**Glutamine-free versus regular medium: TCA metabolites in spent medium of human DIPG IV H3K27M cells**

DIPG IV is a paediatric diffuse intrinsic pontine glioma line carrying the histone H3K27M mutation. The cells were grown either in regular medium containing glutamine or in glutamine-free medium, and the spent medium was profiled by GC-MS for TCA-cycle intermediates and related acids. Glutamine normally supplies glutamate, and through it alpha-ketoglutarate and aspartate, to these cells.

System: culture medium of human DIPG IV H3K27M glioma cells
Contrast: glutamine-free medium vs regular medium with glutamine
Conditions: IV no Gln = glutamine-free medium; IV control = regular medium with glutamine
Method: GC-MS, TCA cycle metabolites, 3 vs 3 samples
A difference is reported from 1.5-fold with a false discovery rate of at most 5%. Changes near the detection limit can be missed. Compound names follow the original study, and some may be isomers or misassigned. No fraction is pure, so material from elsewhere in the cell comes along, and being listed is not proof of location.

Of 11 compounds tested, none was higher and 6 lower in “IV no Gln” than in “IV control”.

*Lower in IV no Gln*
Glutamic acid [140x, 3/3 agree]
Aspartic acid [140x, 3/3 agree]
Malic acid [4.2x, 3/3 agree]
Isocitric acid [3.2x, 3/3 agree]
Fumaric acid [2.8x, 3/3 agree]
Succinic acid [2x, 3/3 agree]

Glutamate and aspartate both fall sharply without glutamine, which fits glutamine being the main source of both through glutaminase and transamination. Malate, isocitrate, fumarate and succinate drop more modestly. These are spent-medium values, so they reflect the starting medium as well as what the cells took up or released.